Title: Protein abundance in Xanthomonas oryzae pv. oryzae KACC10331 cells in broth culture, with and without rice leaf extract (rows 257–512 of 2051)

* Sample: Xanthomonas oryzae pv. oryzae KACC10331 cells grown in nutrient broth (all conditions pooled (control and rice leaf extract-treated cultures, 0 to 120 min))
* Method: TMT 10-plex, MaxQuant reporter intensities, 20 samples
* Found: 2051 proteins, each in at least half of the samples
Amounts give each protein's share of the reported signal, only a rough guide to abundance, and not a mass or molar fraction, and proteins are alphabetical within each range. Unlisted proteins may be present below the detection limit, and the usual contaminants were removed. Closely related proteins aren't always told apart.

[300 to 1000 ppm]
{"Gene": "AbfA", "Description": "Alpha-L-AF_C domain-containing protein"}
{"Gene": "acrB", "Description": "Efflux pump membrane transporter"}
{"Gene": "acrE", "Description": "HlyD_D23 domain-containing protein"}
{"Gene": "acvB", "Description": "VirJ domain-containing protein"}
{"Gene": "AdhP", "Description": "PKS_ER domain-containing protein"}
{"Gene": "ahpF", "Description": "Glutaredoxin domain-containing protein"}
{"Gene": "algC", "Description": "Phosphomannomutase"}
{"Gene": "algR", "Description": "Two-component system regulatory protein"}
{"Gene": "amtB", "Description": "Ammonium transporter"}
{"Gene": "argG", "Description": "Argininosuccinate synthase"}
{"Gene": "argI", "Description": "Arginase"}
{"Gene": "aroA", "Description": "3-phosphoshikimate 1-carboxyvinyltransferase"}
{"Gene": "asd", "Description": "Aspartate-semialdehyde dehydrogenase"}
{"Gene": "asnS", "Description": "Asparagine--tRNA ligase"}
{"Gene": "aspS", "Description": "Aspartate--tRNA ligase"}
{"Gene": "atpD", "Description": "ATP synthase subunit beta"}
{"Gene": "atpH", "Description": "ATP synthase subunit delta"}
{"Gene": "bccP", "Description": "Biotin carboxyl carrier protein of acetyl-CoA carboxylase"}
{"Gene": "bglS", "Description": "Fn3_like domain-containing protein"}
{"Gene": "celD", "Description": "Glucan 1,4-beta-glucosidase"}
{"Gene": "Chb", "Description": "Glyco_hydro_20b domain-containing protein"}
{"Gene": "cheR", "Description": "Chemotaxis protein methyltransferase"}
{"Gene": "cheW", "Description": "CheW-like domain-containing protein"}
{"Gene": "cheZ", "Description": "Protein phosphatase CheZ"}
{"Gene": "cit1", "Description": "MFS domain-containing protein"}
{"Gene": "clp", "Description": "CRP-like protein Clp"}
{"Gene": "clpA", "Description": "ATP-dependent Clp protease subunit"}
{"Gene": "clpP", "Description": "ATP-dependent Clp protease proteolytic subunit"}
{"Gene": "cls", "Description": "Cardiolipin synthase"}
{"Gene": "cycA", "Description": "Cytochrome C2"}
{"Gene": "cyoA", "Description": "Ubiquinol oxidase subunit 2"}
{"Gene": "cysQ", "Description": "3(2),5-bisphosphate nucleotidase CysQ"}
{"Gene": "dacC", "Description": "PBP5_C domain-containing protein"}
{"Gene": "DadA", "Description": "DAO domain-containing protein"}
{"Gene": "dapA", "Description": "Dihydrodipicolinate synthetase"}
{"Gene": "darP", "Description": "Dual-action ribosomal maturation protein DarP"}
{"Gene": "dnaJ", "Description": "Chaperone protein DnaJ"}
{"Gene": "dnaX", "Description": "DNA polymerase III subunit gamma/tau"}
{"Gene": "Dps", "Description": "Ferritin domain-containing protein"}
{"Gene": "dsbC", "Description": "Thiol:disulfide interchange protein"}
{"Gene": "edd", "Description": "Phosphogluconate dehydratase"}
{"Gene": "era", "Description": "GTPase Era"}
{"Gene": "estA", "Description": "Autotransporter domain-containing protein"}
{"Gene": "exoA", "Description": "Endo/exonuclease/phosphatase domain-containing protein"}
{"Gene": "fabF", "Description": "3-oxoacyl-[acyl-carrier-protein] synthase 2"}
{"Gene": "FabG", "Description": "Dehydrogenases with different specificities (Related to short-chain alcohol dehydrogenases)"}
{"Gene": "fecA", "Description": "Citrate-dependent iron transporter"}
{"Gene": "FldA", "Description": "Flavodoxin-like domain-containing protein"}
{"Gene": "fleQ", "Description": "Sigma-54 factor interaction domain-containing protein"}
{"Gene": "fliF", "Description": "Flagellar M-ring protein"}
{"Gene": "fliK", "Description": "Flg_hook domain-containing protein"}
{"Gene": "fruB", "Description": "Multiphosphoryl transfer protein"}
{"Gene": "ftsA", "Description": "Cell division protein FtsA"}
{"Gene": "ftsI", "Description": "Peptidoglycan D,D-transpeptidase FtsI"}
{"Gene": "ftsK", "Description": "FtsK domain-containing protein"}
{"Gene": "fucA1", "Description": "Fucosidase_C domain-containing protein"}
{"Gene": "glgE", "Description": "Alpha-1,4-glucan:maltose-1-phosphate maltosyltransferase"}
{"Gene": "glk", "Description": "Glucokinase"}
{"Gene": "glmM", "Description": "Phosphoglucosamine mutase"}
{"Gene": "glnD", "Description": "Bifunctional uridylyltransferase/uridylyl-removing enzyme"}
{"Gene": "glnE", "Description": "Bifunctional glutamine synthetase adenylyltransferase/adenylyl-removing enzyme"}
{"Gene": "glnS", "Description": "Glutamine--tRNA ligase"}
{"Gene": "glyQ", "Description": "Glycine--tRNA ligase alpha subunit"}
{"Gene": "gshB", "Description": "Glutathione synthetase"}
{"Gene": "guaA", "Description": "GMP synthase [glutamine-hydrolyzing]"}
{"Gene": "gumC", "Description": "GumC protein"}
{"Gene": "hemF", "Description": "Oxygen-dependent coproporphyrinogen-III oxidase"}
{"Gene": "hflX", "Description": "GTPase HflX"}
{"Gene": "hmsF", "Description": "NodB homology domain-containing protein"}
{"Gene": "hrpM", "Description": "Glucans biosynthesis glucosyltransferase H"}
{"Gene": "hsdM-1", "Description": "Type I restriction system adenine methylase"}
{"Gene": "hslU", "Description": "ATP-dependent protease ATPase subunit HslU"}
{"Gene": "hupB", "Description": "Histone-like protein"}
{"Gene": "ileS", "Description": "Isoleucine--tRNA ligase"}
{"Gene": "ilvD", "Description": "Dihydroxy-acid dehydratase"}
{"Gene": "infC", "Description": "Translation initiation factor IF-3"}
{"Gene": "iorA", "Description": "POR domain-containing protein"}
{"Gene": "katE", "Description": "Catalase"}
{"Gene": "kdsA", "Description": "2-dehydro-3-deoxyphosphooctonate aldolase"}
{"Gene": "LacZ", "Description": "Beta-galactosidase/beta-glucuronidase"}
{"Gene": "lapB", "Description": "Lipopolysaccharide assembly protein B"}
{"Gene": "leuA", "Description": "2-isopropylmalate synthase"}
{"Gene": "ligA", "Description": "DNA ligase"}
{"Gene": "lpdA", "Description": "Dihydrolipoyl dehydrogenase"}
{"Gene": "LppC", "Description": "Putative lipoprotein"}
{"Gene": "lptA", "Description": "Lipopolysaccharide export system protein LptA"}
{"Gene": "lysU", "Description": "Lysine--tRNA ligase"}
{"Gene": "mdh", "Description": "Malate dehydrogenase"}
{"Gene": "metG", "Description": "Methionine--tRNA ligase"}
{"Gene": "mfd", "Description": "Transcription-repair-coupling factor"}
{"Gene": "minE", "Description": "Cell division topological specificity factor"}
{"Gene": "modA", "Description": "Molybdate-binding periplasmic protein permease"}
{"Gene": "mrcA", "Description": "Penicillin-binding protein 1A"}
{"Gene": "mtnC", "Description": "Enolase-phosphatase E1"}
{"Gene": "mtrC", "Description": "HlyD_D23 domain-containing protein"}
{"Gene": "murC", "Description": "UDP-N-acetylmuramate--L-alanine ligase"}
{"Gene": "nahA", "Description": "Beta-hexosaminidase"}
{"Gene": "nrdR", "Description": "Transcriptional repressor NrdR"}
{"Gene": "nuoF", "Description": "NADH-quinone oxidoreductase subunit F"}
{"Gene": "nusA", "Description": "Transcription termination/antitermination protein NusA"}
{"Gene": "nusG", "Description": "Transcription termination/antitermination protein NusG"}
{"Gene": "opsX", "Description": "Saccharide biosynthesis regulatory protein"}
{"Gene": "OsmY", "Description": "BON domain-containing protein"}
{"Gene": "panB", "Description": "3-methyl-2-oxobutanoate hydroxymethyltransferase"}
{"Gene": "parE", "Description": "DNA topoisomerase 4 subunit B"}
{"Gene": "pcnB", "Description": "Poly(A) polymerase I"}
{"Gene": "pcp", "Description": "Rick_17kDa_Anti domain-containing protein"}
{"Gene": "pdeA", "Description": "C-di-GMP phosphodiesterase A"}
{"Gene": "pepN", "Description": "Aminopeptidase"}
{"Gene": "pgi", "Description": "Glucose-6-phosphate isomerase"}
{"Gene": "pgk", "Description": "Phosphoglycerate kinase"}
{"Gene": "phdB", "Description": "Dihydrolipoamide acetyltransferase component of pyruvate dehydrogenase complex"}
{"Gene": "pilB", "Description": "T2SP_E domain-containing protein"}
{"Gene": "pilM", "Description": "Fimbrial assembly membrane protein"}
{"Gene": "pilT", "Description": "T2SP_E domain-containing protein"}
{"Gene": "pilU", "Description": "T2SP_E domain-containing protein"}
{"Gene": "PilW", "Description": "Tfp pilus assembly protein PilW"}
{"Gene": "polA", "Description": "DNA polymerase I"}
{"Gene": "ppc", "Description": "Phosphoenolpyruvate carboxylase"}
{"Gene": "prc", "Description": "PDZ domain-containing protein"}
{"Gene": "prfC", "Description": "Peptide chain release factor 3"}
{"Gene": "prlC", "Description": "Peptidase_M3 domain-containing protein"}
{"Gene": "PspE", "Description": "Rhodanese domain-containing protein"}
{"Gene": "purF", "Description": "Amidophosphoribosyltransferase"}
{"Gene": "purL", "Description": "Phosphoribosylformylglycinamidine synthase"}
{"Gene": "putA", "Description": "Bifunctional protein PutA"}
{"Gene": "pyrD", "Description": "Dihydroorotate dehydrogenase (quinone)"}
{"Gene": "pyrE", "Description": "Orotate phosphoribosyltransferase"}
{"Gene": "radA", "Description": "DNA repair protein RadA"}
{"Gene": "rdgC", "Description": "Recombination-associated protein RdgC"}
{"Gene": "recA", "Description": "Protein RecA"}
{"Gene": "recN", "Description": "DNA repair protein RecN"}
{"Gene": "relA", "Description": "ACT domain-containing protein"}
{"Gene": "rep", "Description": "ATP-dependent DNA helicase Rep"}
{"Gene": "RfaG", "Description": "Glycos_transf_1 domain-containing protein"}
{"Gene": "rhgB", "Description": "Rhamnogalacturonase B"}
{"Gene": "rhlB", "Description": "ATP-dependent RNA helicase RhlB"}
{"Gene": "rho", "Description": "Transcription termination factor Rho"}
{"Gene": "RhsA", "Description": "Ntox16 domain-containing protein"}
{"Gene": "ribA", "Description": "3,4-dihydroxy-2-butanone 4-phosphate synthase"}
{"Gene": "ribH", "Description": "6,7-dimethyl-8-ribityllumazine synthase"}
{"Gene": "rimO", "Description": "Ribosomal protein uS12 methylthiotransferase RimO"}
{"Gene": "RIO1", "Description": "RIO domain-containing protein"}
{"Gene": "rlmB", "Description": "23S rRNA (guanosine-2-O-)-methyltransferase RlmB"}
{"Gene": "rlmN", "Description": "Dual-specificity RNA methyltransferase RlmN"}
{"Gene": "rluC", "Description": "Pseudouridine synthase"}
{"Gene": "rluD", "Description": "Pseudouridine synthase"}
{"Gene": "rmrA", "Description": "Transport protein"}
{"Gene": "rpfB", "Description": "RpfB protein"}
{"Gene": "rpfG", "Description": "Response regulator"}
{"Gene": "rpiA", "Description": "Ribose-5-phosphate isomerase A"}
{"Gene": "rplD", "Description": "Large ribosomal subunit protein uL4"}
{"Gene": "rplE", "Description": "Large ribosomal subunit protein uL5"}
{"Gene": "rplJ", "Description": "Large ribosomal subunit protein uL10"}
{"Gene": "rplM", "Description": "Large ribosomal subunit protein uL13"}
{"Gene": "rplN", "Description": "Large ribosomal subunit protein uL14"}
{"Gene": "rplS", "Description": "Large ribosomal subunit protein bL19"}
{"Gene": "rplV", "Description": "Large ribosomal subunit protein uL22"}
{"Gene": "rplW", "Description": "Large ribosomal subunit protein uL23"}
{"Gene": "rplY", "Description": "Large ribosomal subunit protein bL25"}
{"Gene": "rpmC", "Description": "Large ribosomal subunit protein uL29"}
{"Gene": "rpmD", "Description": "Large ribosomal subunit protein uL30"}
{"Gene": "rpmH", "Description": "Large ribosomal subunit protein bL34"}
{"Gene": "rpsQ", "Description": "Small ribosomal subunit protein uS17"}
{"Gene": "rpsR", "Description": "Small ribosomal subunit protein bS18"}
{"Gene": "RseA", "Description": "RseA_N domain-containing protein"}
{"Gene": "Rtn", "Description": "FOG: EAL domain"}
{"Gene": "secD", "Description": "Protein translocase subunit SecD"}
{"Gene": "secF", "Description": "Protein-export membrane protein SecF"}
{"Gene": "secG", "Description": "Protein-export membrane protein SecG"}
{"Gene": "smpA", "Description": "Outer membrane protein assembly factor BamE"}
{"Gene": "smtA", "Description": "Methyltransf_21 domain-containing protein"}
{"Gene": "sodM", "Description": "Superoxide dismutase"}
{"Gene": "speA", "Description": "Biosynthetic arginine decarboxylase"}
{"Gene": "ssb", "Description": "Single-stranded DNA-binding protein"}
{"Gene": "SsnA", "Description": "Amidohydro-rel domain-containing protein"}
{"Gene": "sucC", "Description": "Succinate--CoA ligase [ADP-forming] subunit beta"}
{"Gene": "sucD", "Description": "Succinate--CoA ligase"}
{"Gene": "TagB", "Description": "Epimerase_2 domain-containing protein"}
{"Gene": "tal", "Description": "Transaldolase"}
{"Gene": "tdcF", "Description": "TdcF protein"}
{"Gene": "tldD", "Description": "TldD protein"}
{"Gene": "TolA", "Description": "Membrane protein involved in colicin uptake"}
{"Gene": "tolB", "Description": "Tol-Pal system protein TolB"}
{"Gene": "tolQ", "Description": "Tol-Pal system protein TolQ"}
{"Gene": "treA", "Description": "Periplasmic trehalase"}
{"Gene": "trpC", "Description": "Indole-3-glycerol phosphate synthase"}
{"Gene": "trpF", "Description": "N-(5'-phosphoribosyl)anthranilate isomerase"}
{"Gene": "trxA", "Description": "Thioredoxin domain-containing protein"}
{"Gene": "trxB", "Description": "Thioredoxin reductase"}
{"Gene": "tsaD", "Description": "tRNA N6-adenosine threonylcarbamoyltransferase"}
{"Gene": "ubiB", "Description": "Probable protein kinase UbiB"}
{"Gene": "uptE", "Description": "Outer membrane protein"}
{"Gene": "uup", "Description": "ABC transporter ATP-binding protein"}
{"Gene": "uvrD", "Description": "DNA helicase"}
{"Gene": "valS", "Description": "Valine--tRNA ligase"}
{"Gene": "vrgS", "Description": "Uncharacterized protein"}
{"Gene": "xadA", "Description": "Outer membrane protein"}
{"Gene": "xanB", "Description": "Phosphomannose isomerase GDP-mannose pyrophosphorylase"}
{"Gene": "XOO0013", "Description": "Uncharacterized protein"}
{"Gene": "XOO0035", "Description": "EcsC family protein"}
{"Gene": "XOO0104", "Description": "DUF3772 domain-containing protein"}
{"Gene": "XOO0506", "Description": "Secreted protein"}
{"Gene": "XOO0671", "Description": "FAS1 domain-containing protein"}
{"Gene": "XOO0870", "Description": "Type I-C CRISPR-associated protein Cas8c/Csd1"}
{"Gene": "XOO0871", "Description": "pre-crRNA processing endonuclease"}
{"Gene": "XOO0872", "Description": "Predicted helicases"}
{"Gene": "XOO0958", "Description": "Secreted protein"}
{"Gene": "XOO1049", "Description": "DUF2875 domain-containing protein"}
{"Gene": "XOO1065", "Description": "Nucleoid-associated protein XOO1065"}
{"Gene": "XOO1090", "Description": "Glutaredoxin-like protein"}
{"Gene": "XOO1283", "Description": "Sigma-54 modulation protein"}
{"Gene": "XOO1298", "Description": "DUF2066 domain-containing protein"}
{"Gene": "XOO1429", "Description": "Rick_17kDa_Anti domain-containing protein"}
{"Gene": "XOO1455", "Description": "DUF3304 domain-containing protein"}
{"Gene": "XOO1543", "Description": "Uncharacterized protein"}
{"Gene": "XOO1605", "Description": "Lipoprotein"}
{"Gene": "XOO1612", "Description": "Secreted protein"}
{"Gene": "XOO1655", "Description": "DUF3011 domain-containing protein"}
{"Gene": "XOO1720", "Description": "Toxin VasX N-terminal region domain-containing protein"}
{"Gene": "XOO1722", "Description": "Secreted protein"}
{"Gene": "XOO1782", "Description": "Glyco_18 domain-containing protein"}
{"Gene": "XOO1835", "Description": "Alpha-L-fucosidase"}
{"Gene": "XOO2177", "Description": "Peptidylarginine deiminase and related enzymes"}
{"Gene": "XOO2507", "Description": "Uncharacterized protein"}
{"Gene": "XOO2562", "Description": "HrpX related protein"}
{"Gene": "XOO2614", "Description": "GGDEF domain-containing protein"}
{"Gene": "XOO2968", "Description": "Uncharacterized protein"}
{"Gene": "XOO3088", "Description": "Stress-induced protein"}
{"Gene": "XOO3133", "Description": "DUF885 family protein"}
{"Gene": "XOO3134", "Description": "DUF885 family protein"}
{"Gene": "XOO3141", "Description": "Proline racemase"}
{"Gene": "XOO3458", "Description": "Mrr_cat domain-containing protein"}
{"Gene": "XOO3472", "Description": "DUF2235 domain-containing protein"}
{"Gene": "XOO3480", "Description": "Type VI secretion system contractile sheath large subunit"}
{"Gene": "XOO3487", "Description": "Glyco_hydro_19_cat domain-containing protein"}
{"Gene": "XOO3505", "Description": "FGE-sulfatase domain-containing protein"}
{"Gene": "XOO3874", "Description": "Glutamate--cysteine ligase"}
{"Gene": "XOO4021", "Description": "Histidine kinase-response regulator hybrid protein"}
{"Gene": "XOO4210", "Description": "Protein adenylyltransferase"}
{"Gene": "XOO4323", "Description": "5-nucleotidase, putative"}
{"Gene": "XOO4451", "Description": "DDE_5 domain-containing protein"}
{"Gene": "XOO4532", "Description": "Transmembrane protein"}
{"Gene": "XOO4535", "Description": "MR_MLE domain-containing protein"}
{"Gene": "XOO4587", "Description": "Peptidase_M23 domain-containing protein"}
{"Gene": "XOO4588", "Description": "Secreted protein"}
{"Gene": "XOO4598", "Description": "Enolase"}
{"Gene": "XOO4599", "Description": "ATPase_AAA_core domain-containing protein"}
{"Gene": "xpsG", "Description": "T2SSG domain-containing protein"}
{"Gene": "xthA1", "Description": "Endo/exonuclease/phosphatase domain-containing protein"}
{"Gene": "yfcY", "Description": "Acyl-CoA thiolase"}
{"Gene": "yheS", "Description": "ABC transporter ATP-binding protein"}
{"Gene": "yjdB", "Description": "Inner membrane protein"}
{"Gene": "zapE", "Description": "Cell division protein ZapE"}
{"Gene": "zipA", "Description": "Cell division protein ZipA"}
{"Gene": "zwf", "Description": "Glucose-6-phosphate 1-dehydrogenase"}